**CNOT9 (CCR4-NOT transcription complex subunit 9) in Homo sapiens (entries 1 to 286 of 572)**

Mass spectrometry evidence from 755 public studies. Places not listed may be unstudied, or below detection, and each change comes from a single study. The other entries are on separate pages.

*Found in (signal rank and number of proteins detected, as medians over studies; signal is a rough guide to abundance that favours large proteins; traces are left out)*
- olfactory neuroepithelial cells — rank 670 of 2900 (1 study)
- telencephalic organoids — rank 980 of 5900 (1 study)
- prostate cancer organoids — rank 1200 of 7100 (1 study)
- mesangial cells — rank 1200 of 6800 (1 study)
- MCF7 and T47D cells — rank 1300 of 7400 (1 study)
- bronchial epithelial cells (Homo sapiens with Severe acute respiratory syndrome-related coronavirus) — rank 1100 of 5400 (1 study)
- bronchial epithelial cells — rank 1200 of 5500 (1 study)
- neural progenitor cells — rank 1400 of 7300 (3 studies, 1200 to 2200)
- double-positive cells — rank 1300 of 5800 (1 study)
- neurons — rank 1300 of 5800 (1 study)
- bronchial epithelial cells (Homo sapiens with Severe acute respiratory syndrome coronavirus 2) — rank 1300 of 5400 (1 study)
- SK-BR-3 cells — rank 1300 of 5600 (1 study)
- organotypic epidermis — rank 1500 of 6700 (1 study)
- mammary xenograft tumor (Homo sapiens with Mus musculus) — rank 1600 of 8100 (1 study)
- cervical squamous cell carcinoma cells — rank 1500 of 6300 (1 study)
- LN-18 cells — rank 940 of 2300 (1 study)
- urothelial tumoroids — rank 1200 of 3800 (1 study)
- KM12 cells — rank 1700 of 6700 (1 study)
- MDA-MB-231-LM2 cells — rank 1500 of 5600 (1 study)
- iPSC-derived neuronal cells — rank 1800 of 7600 (1 study)
- Flp-In 293 cells — rank 1800 of 7700 (1 study)
- LM3 cells — rank 1500 of 5300 (1 study)
- HPAC cells — rank 1600 of 6100 (1 study)
- BxPC-3 cells — rank 1200 of 3400 (2 studies)
- bone marrow plasma cells — rank 1500 of 4900 (2 studies, 1100 to 1900)
- Merkel cell carcinoma xenograft tumor (Homo sapiens with Mus musculus) — rank 2200 of 11000 (1 study)
- OPM-2 cells — rank 1900 of 8100 (1 study)
- H292 cells — rank 890 of 1700 (1 study)
- NT2-D1 cells — rank 1500 of 4800 (1 study)
- medulloblastoma tumor — rank 2000 of 8300 (1 study)
- HEK293 Flp-In cells — rank 2100 of 8400 (1 study)
- 1321N1 cells — rank 2300 of 11000 (1 study)
- A431 cells — rank 1800 of 6200 (4 studies, 1400 to 3800)
- LP-1 cells — rank 2100 of 8100 (1 study)
- SW1463 cells — rank 2100 of 8600 (1 study)
- embryoid bodies — rank 2000 of 7200 (1 study)
- MDA-MB-415 cells — rank 1500 of 4000 (1 study)
- RD cells — rank 2100 of 7700 (2 studies, 1700 to 2400)
- BT-474 cells — rank 1800 of 5800 (4 studies, 1100 to 2700)
- endometrium — rank 1500 of 4000 (1 study)
- urothelial tumor cells — rank 1400 of 3700 (1 study)
- pancreatic ductal adenocarcinoma xenograft (Homo sapiens with Mus musculus) — rank 1300 of 2800 (1 study)
- NCI-H660 cells — rank 2300 of 9500 (1 study)
- LGG275 astrocytoma cells — rank 1700 of 5300 (1 study)
- iPSC-derived neural cells — rank 2200 of 8300 (1 study)
- lymphoma cell lines — rank 2300 of 9100 (1 study)
- induced pluripotent stem cells — rank 2100 of 7500 (16 studies, middle half 1900 to 2500)
- A549 cells (Homo sapiens with Human adenovirus C serotype 5) — rank 1800 of 5600 (1 study)
- HCCLM3 cells — rank 1900 of 5800 (1 study)
- B-ALL cells — rank 1000 of 1800 (1 study)
- THP-1 cells — rank 1900 of 5900 (11 studies, middle half 1800 to 2500)
- iPSC-derived cardiac cells — rank 2000 of 6800 (1 study)
- OCI-Ly1 cells — rank 2200 of 7900 (1 study)
- TEX cells — rank 2100 of 6800 (1 study)
- PSN1 cells — rank 2400 of 8900 (1 study)
- hESC-derived organoids — rank 2100 of 7200 (1 study)
- A1847 cells — rank 1700 of 4400 (1 study)
- Calu-3 cells (Homo sapiens with Severe acute respiratory syndrome coronavirus 2) — rank 2200 of 7400 (4 studies, 2100 to 3600)
- mobilized peripheral blood CD34+ cells — rank 2300 of 8300 (1 study)
- NCI-H1568 cells — rank 2200 of 7200 (1 study)
- HEK293A cells — rank 1700 of 4400 (1 study)
- ABC-1 cells — rank 1500 of 3300 (1 study)
- ChiPS4 cells — rank 1600 of 3900 (1 study)
- WaGa cells (Homo sapiens with Merkel cell polyomavirus) — rank 1700 of 4200 (1 study)
- colorectal cancer organoids — rank 2000 of 6200 (3 studies, 1900 to 3700)
- MAST109 cells — rank 2400 of 8700 (1 study)
- epithelial cells — rank 1400 of 2900 (1 study)
- glioma stem cells — rank 2200 of 7000 (3 studies, 1800 to 4900)
- NBL-S cells — rank 1600 of 3900 (1 study)
- medulloblastoma — rank 2300 of 7700 (2 studies, 2000 to 2600)
- SET-2 cells — rank 2000 of 5900 (1 study)
- HPB-ALL cells — rank 1500 of 3200 (1 study)
- Flp-In T-REx 293 cells — rank 2400 of 8300 (1 study)
- LS1034 cells — rank 2400 of 7900 (1 study)
- HT-1080 cells — rank 2200 of 6600 (4 studies, 1500 to 3000)
- Jurkat cells — rank 2100 of 5900 (18 studies, middle half 1700 to 2200)
- SK-N-BE(2)-C cells — rank 1800 of 4700 (1 study)
- Ewing sarcoma xenograft tumors (Homo sapiens with Mus musculus) — rank 2000 of 5600 (1 study)
- stem cell-derived cerebral organoids — rank 2000 of 5600 (1 study)
- ME-1 cells — rank 2000 of 5800 (1 study)
- skin organoid epidermis — rank 2300 of 7100 (1 study)
- HFFF-TERT fibroblasts (Homo sapiens with Human betaherpesvirus 5) — rank 2400 of 7800 (1 study)
- HEL92.1.7 cells — rank 2100 of 5800 (1 study)
- THP-1 macrophages (Homo sapiens with Vaccinia virus) — rank 2300 of 7200 (1 study)
- LS180 cells — rank 2800 of 11000 (1 study)
- KCNR cells — rank 2600 of 8700 (1 study)
- RKO cells — rank 2200 of 6500 (6 studies, 1700 to 3300)
- EOL-1 cells — rank 2100 of 5900 (1 study)
- bone marrow stromal stem cells — rank 1700 of 3700 (1 study)
- PNT1A cells — rank 2000 of 5300 (1 study)
- HUVEC-CS cells — rank 2100 of 5900 (1 study)
- MV4-11 cells — rank 2200 of 6300 (6 studies, 1300 to 2900)
- HT-29 cells — rank 2400 of 7500 (5 studies, 1700 to 3700)
- DLD-1 cells — rank 2200 of 6600 (5 studies, 1900 to 2700)
- Panc 10.05 cells — rank 2000 of 5500 (1 study)
- RS4;11 cells — rank 2100 of 5800 (1 study)
- iPSC-derived dopaminergic neurons — rank 2600 of 8800 (1 study)
- SaOS-2 cells — rank 2000 of 5400 (2 studies, 2000 to 2100)
- ACH-3P cells — rank 1400 of 2600 (1 study)
- leukemic stem/progenitor cells — rank 2500 of 7800 (1 study)
- MOLM-13 cells — rank 1900 of 4800 (4 studies, 1400 to 2300)
- UT-7 cells — rank 2100 of 5900 (1 study)
- iPSC-derived cardiomyocyte differentiation culture — rank 1800 of 4400 (1 study)
- KM12SM cells — rank 2300 of 6700 (1 study)
- hTERT RPE-1 cells — rank 2400 of 7100 (3 studies, 2300 to 2700)
- lentoid bodies — rank 2600 of 8700 (1 study)
- iPS cells — rank 1700 of 3800 (4 studies, 1300 to 2000)
- A549 cells (Homo sapiens with Influenza A virus) — rank 2400 of 7100 (4 studies, 2200 to 4800)
- HUVEC — rank 2500 of 7500 (4 studies, 1900 to 3200)
- trophectoderm-like cells — rank 2600 of 8600 (1 study)
- Mast97 cells — rank 2700 of 8700 (1 study)
- NCI-H292 cells — rank 2200 of 6000 (1 study)
- MCF7-TR cells — rank 1600 of 3100 (1 study)
- RERF-LC-KJ cells — rank 1600 of 3300 (1 study)
- neural stem cells — rank 2600 of 8400 (2 studies, 2000 to 3300)
- peripheral blood AML blasts — rank 2100 of 5500 (1 study)
- PLB-985 cells — rank 2200 of 5900 (1 study)
- LUHMES cells — rank 2000 of 4700 (2 studies, 1900 to 2100)
- HCC1937 cells — rank 1800 of 4100 (1 study)
- D283 Med cells — rank 2800 of 9600 (1 study)
- HL-60 cells — rank 2200 of 5700 (3 studies, 2100 to 2800)
- OECM-1 cells — rank 2400 of 6700 (1 study)
- Ewing sarcoma cells — rank 2500 of 7300 (1 study)
- CD4+ CAR-T cells — rank 2100 of 5100 (1 study)
- hepatic progenitor cells — rank 1700 of 3400 (1 study)
- T-REx-293 cells — rank 2400 of 7100 (2 studies, 1800 to 3100)
- COR-L24 cells — rank 2700 of 8500 (1 study)
- THP-1 cells (Homo sapiens with Semliki Forest virus) — rank 2000 of 4900 (1 study)
- SUP-T1 cells — rank 1500 of 2700 (2 studies, 1300 to 1700)
- H4 cells — rank 2100 of 5100 (1 study)
- T cells — rank 1800 of 3700 (3 studies, 1500 to 2200)
- 2102Ep cells — rank 1700 of 3200 (1 study)
- MRC-5 cells — rank 1700 of 3500 (1 study)
- SQ20B cells — rank 1700 of 3200 (1 study)
- NLF cells — rank 1800 of 3600 (1 study)
- HMy2.C1R cells — rank 2600 of 7700 (1 study)
- activated CD4+ T cells — rank 1700 of 3400 (1 study)
- naive T cells — rank 2200 of 5400 (1 study)
- BE(2)-C cells — rank 2200 of 5400 (2 studies, 1300 to 3100)
- CD8+ CAR-T cells — rank 2400 of 6400 (1 study)
- HCT-15 cells — rank 2300 of 5900 (2 studies, 1800 to 2800)
- SIG-M5 cells — rank 2300 of 5800 (1 study)
- SH-SY5Y cells — rank 2600 of 7500 (12 studies, middle half 2300 to 3000)
- MOLT-4 cells — rank 2200 of 5600 (2 studies, 1900 to 2500)
- SW620 cells — rank 2400 of 6500 (5 studies, 1000 to 4100)
- ML-2 cells — rank 2300 of 5800 (1 study)
- thoracic aorta — rank 2500 of 6800 (1 study)
- SNU-C5 cells (Homo sapiens with Escherichia coli) — rank 2900 of 9100 (1 study)
- DU145 cells — rank 2400 of 6200 (2 studies, 2100 to 2600)
- CD4+ T cells — rank 2600 of 7700 (2 studies, 2300 to 3000)
- NB1 cells — rank 2700 of 8300 (2 studies, 2400 to 3100)
- BT-549 cells — rank 2500 of 7000 (3 studies, 2300 to 4400)
- endothelial colony forming cells — rank 2700 of 8300 (1 study)
- KG-1 cells — rank 2300 of 6000 (1 study)
- synovial membrane — rank 2500 of 7000 (1 study)
- AC16 cells — rank 2400 of 6500 (2 studies, 2300 to 2500)
- KARPAS-45 cells — rank 1800 of 3400 (1 study)
- SK-MEL-28 cells — rank 3200 of 11000 (1 study)
- LX-2 cells — rank 2600 of 7300 (2 studies, 2500 to 2700)
- VL-17A cells — rank 2400 of 6100 (1 study)
- Caco-2 cells — rank 2200 of 5200 (5 studies, 1600 to 3200)
- KG-1a cells — rank 2400 of 6000 (1 study)
- A2780 cells — rank 2600 of 7300 (3 studies, 2000 to 2800)
- A549-hACE2 cells — rank 2500 of 6700 (1 study)
- NALM-6 cells — rank 2800 of 8100 (1 study)
- embryonic stem cells — rank 2600 of 7200 (5 studies, 1400 to 3400)
- A549 cells (Homo sapiens with Influenza B virus) — rank 2200 of 5300 (1 study)
- enteroids — rank 2400 of 6300 (1 study)
- P12-ICHIKAWA cells — rank 1800 of 3300 (1 study)
- OVCAR-8 cells — rank 2500 of 6300 (2 studies, 2000 to 2900)
- Huh1 cells — rank 2400 of 5900 (2 studies, 2200 to 2600)
- H4 neuroglioma cells — rank 1800 of 3500 (1 study)
- PL-21 cells — rank 2400 of 5700 (1 study)
- OCI-AML5 cells — rank 2400 of 5900 (1 study)
- NB4 cells — rank 2400 of 6000 (1 study)
- SUM159PT cells — rank 2300 of 5600 (5 studies, 1500 to 3800)
- HFF-1 cells — rank 2300 of 5400 (3 studies, 2200 to 2400)
- cancer cell lines — rank 2600 of 6600 (1 study)
- ALL-SIL cells — rank 1800 of 3300 (1 study)
- RC-K8 cells — rank 2800 of 7800 (1 study)
- SKOV3-IP1 cells — rank 2500 of 6300 (1 study)
- SD-1 cells — rank 2400 of 5700 (1 study)
- OCI-AML3 cells — rank 2100 of 4300 (3 studies, 1700 to 2800)
- Kasumi-1 cells — rank 2100 of 4500 (3 studies, 1600 to 2400)
- A549-ACE2 cells — rank 2400 of 5700 (3 studies, 2100 to 2700)
- BT40 cells — rank 2200 of 4600 (1 study)
- intestinal organoid monolayers (Homo sapiens with microbial community) — rank 2500 of 6300 (1 study)
- SNU-C5 cells — rank 2800 of 8000 (1 study)
- HCT116 cells — rank 2500 of 6000 (24 studies, middle half 2200 to 3100)
- CCRF-CEM cells — rank 1900 of 3600 (1 study)
- MDA-MB-468 cells — rank 2500 of 6200 (4 studies, 1100 to 3800)
- JeKo-1 cells — rank 2400 of 5500 (1 study)
- THP-1 macrophages — rank 2300 of 4900 (7 studies, 1300 to 3000)
- MOLT-16 cells — rank 1900 of 3400 (1 study)
- peripheral blood leukocytes — rank 2100 of 4100 (1 study)
- A549-hACE2 cells (Homo sapiens with Severe acute respiratory syndrome coronavirus 2) — rank 2600 of 6700 (1 study)
- KM12C cells — rank 2700 of 6800 (1 study)
- hematopoietic stem cells — rank 1900 of 3500 (1 study)
- teratoma — rank 1900 of 3400 (1 study)
- 22Rv1 cells — rank 2400 of 5600 (6 studies, 1000 to 3200)
- MM6 cells — rank 2500 of 5900 (1 study)
- SK-N-BE(2) cells — rank 2600 of 6600 (2 studies, 2300 to 2900)
- UM-UC-3 cells — rank 2300 of 5200 (1 study)
- AML blasts — rank 2500 of 5800 (2 studies, 2100 to 2800)
- JSQ-3 cells — rank 1900 of 3300 (1 study)
- Huh7 cells (Homo sapiens with MERS coronavirus) — rank 2700 of 6900 (1 study)
- RT-112 cells — rank 1700 of 2600 (1 study)
- HEK293T cells — rank 2500 of 5700 (34 studies, middle half 2000 to 3300)
- colon organoids — rank 2800 of 7500 (1 study)
- peripheral blood leukemia cells — rank 2400 of 5600 (3 studies, 2000 to 2500)
- colon cancer cells — rank 2600 of 6100 (1 study)
- foreskin fibroblasts — rank 2300 of 5100 (2 studies, 2000 to 2600)
- AML cells — rank 2500 of 6000 (3 studies, 2200 to 2800)
- MEG-01 cells — rank 2800 of 7300 (2 studies, 2100 to 3400)
- VCaP cells — rank 2600 of 6300 (2 studies)
- induced regulatory T cells — rank 1900 of 3500 (1 study)
- memory T cells — rank 2400 of 5500 (1 study)
- A549-ACE2 cells (Homo sapiens with Severe acute respiratory syndrome coronavirus 2) — rank 2500 of 5700 (3 studies, 2100 to 2700)
- mesenchymal stem cells — rank 2700 of 6900 (2 studies, 2000 to 3500)
- Ramos cells — rank 2200 of 4500 (5 studies, 1400 to 3000)
- H9 embryonic stem cells — rank 2200 of 4600 (1 study)
- LOUCY cells — rank 2000 of 3600 (1 study)
- HSB-2 cells — rank 1900 of 3300 (1 study)
- ovarian clear cell carcinoma cells — rank 2600 of 6100 (1 study)
- ovarian tumor — rank 2800 of 7300 (3 studies, 2600 to 3100)
- T47D cells — rank 2400 of 5200 (6 studies, 1600 to 3400)
- HFF-1 cells (Homo sapiens with Human betaherpesvirus 5) — rank 2400 of 5100 (1 study)
- hepatocyte-like cells — rank 1900 of 3300 (1 study)
- HEK293 cells — rank 2700 of 6500 (40 studies, middle half 2100 to 2900)
- pluripotent stem cell-derived neurons — rank 2100 of 4100 (1 study)
- HaCaT cells — rank 3100 of 8400 (3 studies, 1600 to 3500)
- H1792 cells — rank 1800 of 2900 (1 study)
- LNCaP cells — rank 2700 of 6300 (5 studies, 2500 to 3200)
- iPSC-derived macrophages — rank 3200 of 9100 (1 study)
- pancreatic duct-like organoids — rank 2200 of 4200 (1 study)
- MKL-1 cells (Homo sapiens with Merkel cell polyomavirus) — rank 2100 of 3900 (1 study)
- U-937 cells — rank 2600 of 6100 (4 studies, 1200 to 2800)
- fibroblasts (Homo sapiens with Human betaherpesvirus 5) — rank 2800 of 6900 (1 study)
- induced neurons — rank 2900 of 7600 (3 studies, 2600 to 3900)
- U2OS cells — rank 2700 of 6400 (13 studies, middle half 2200 to 3000)
- HAP1 cells — rank 2800 of 7100 (11 studies, middle half 2300 to 3100)
- LNCaP AI cells — rank 2800 of 6700 (1 study)
- A673 cells — rank 2600 of 5900 (2 studies, 2200 to 2900)
- Caco-2 cells (Homo sapiens with Severe acute respiratory syndrome coronavirus 2) — rank 2400 of 5200 (3 studies, 2200 to 3300)
- A-498 cells — rank 2900 of 7400 (1 study)
- SW1710 cells — rank 1700 of 2500 (1 study)
- QBI-293 cells — rank 2800 of 7000 (1 study)
- H441 cells — rank 3000 of 7700 (2 studies, 2600 to 3400)
- bladder cancer cell lines — rank 2400 of 4900 (1 study)
- cultured adipocytes — rank 2600 of 6000 (1 study)
- dental pulp stem cells — rank 2300 of 4400 (1 study)
- Burkitt lymphoma tumor — rank 2400 of 4900 (1 study)
- AsPC-1 cells — rank 2500 of 5300 (2 studies, 2400 to 2700)
- HPAF-II cells — rank 2000 of 3400 (2 studies, 1000 to 3000)
- glioblastoma cells — rank 2900 of 7200 (3 studies, 2200 to 3600)
- Panc-1 cells — rank 2800 of 6600 (5 studies, 1400 to 3200)
- Calu-3 cells — rank 3000 of 7400 (2 studies, 2500 to 3500)
- bone marrow mesenchymal stromal cells — rank 2600 of 5800 (1 study)
- cultured cancer cells — rank 3200 of 8300 (1 study)
- pluripotent stem cells — rank 2600 of 5600 (1 study)
- MCF-7 cells — rank 2800 of 6400 (19 studies, middle half 2400 to 3200)
- prostate tumor orthograft (Homo sapiens with Mus musculus) — rank 1900 of 3000 (1 study)
- low-density neutrophils — rank 2000 of 3200 (1 study)
- OE33 cells — rank 2400 of 4600 (2 studies, 2100 to 2600)
- MO3.13 cells — rank 2000 of 3200 (1 study)
- A549-ACE2 cells (Homo sapiens with Severe acute respiratory syndrome-related coronavirus) — rank 2600 of 5700 (1 study)
- Huh7 cells (Homo sapiens with SARS coronavirus) — rank 2800 of 6500 (1 study)
- U1 cells (Homo sapiens with Human immunodeficiency virus 1) — rank 2800 of 6400 (1 study)
- patient-derived tumoroids — rank 2900 of 6600 (1 study)
- WM239A cells — rank 3000 of 7200 (1 study)
- synovial fibroblasts — rank 2700 of 6000 (1 study)
- kidney organoids — rank 2200 of 3800 (2 studies, 2000 to 2400)
- cultured breast cell line — rank 2900 of 6900 (1 study)
- Huh7 cells — rank 3100 of 7500 (8 studies, middle half 2400 to 3800)
- dermal microvascular endothelial cells — rank 2900 of 6700 (2 studies, 2300 to 3500)
- SKM-1 cells — rank 2800 of 6000 (1 study)
- MFM223 and MDA-MB-231 cells — rank 3000 of 6900 (1 study)
- neural stem cell spheroids — rank 1800 of 2600 (1 study)
- K562 cells — rank 2800 of 5900 (19 studies, middle half 2200 to 3000)
- aortic endothelial cells — rank 3300 of 8600 (1 study)
- adrenal gland — rank 3000 of 6900 (2 studies, 2600 to 3400)
- Mono-Mac-6 cells — rank 2800 of 6000 (1 study)
- monocytes — rank 1900 of 2800 (1 study)
- brain endothelial cells — rank 3300 of 8500 (1 study)
- MDA-MB-231 cells — rank 2700 of 5600 (23 studies, middle half 2300 to 2800)
- pancreatic tumor — rank 3300 of 8200 (2 studies, 2800 to 3800)